Sus scrofa LOC100624650 Large ribosomal subunit protein uL6

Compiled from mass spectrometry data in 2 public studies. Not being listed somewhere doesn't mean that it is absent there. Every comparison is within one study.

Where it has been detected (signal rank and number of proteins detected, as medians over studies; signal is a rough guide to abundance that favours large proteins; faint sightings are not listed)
ileum: #240 of 3300 (1 study)
proximal colon: #340 of 3500 (1 study)
stomach pylorus: #350 of 3000 (1 study)
jejunum: #620 of 3500 (1 study)
distal colon: #750 of 3200 (1 study)
stomach fundus: #690 of 2400 (1 study)
cecum: #1100 of 3500 (1 study)
duodenum: #1400 of 3500 (1 study)
endometrium: #3200 of 5100 (1 study)